chordc1, Cysteine and histidine-rich domain-containing protein 1 in Danio rerio [Q7T3F7]

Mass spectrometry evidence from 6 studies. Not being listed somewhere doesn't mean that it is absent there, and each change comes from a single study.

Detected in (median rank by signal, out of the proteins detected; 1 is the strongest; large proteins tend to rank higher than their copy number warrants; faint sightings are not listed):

* PAC2 cells — #1900 of 6400 (1 study)
* retina — #930 of 1300 (1 study)
* larval trunk — #2400 of 5700 (1 study)
* embryo — #2500 of 5700 (2 studies, 2400 to 2600)
* sperm — #2400 of 4700 (1 study)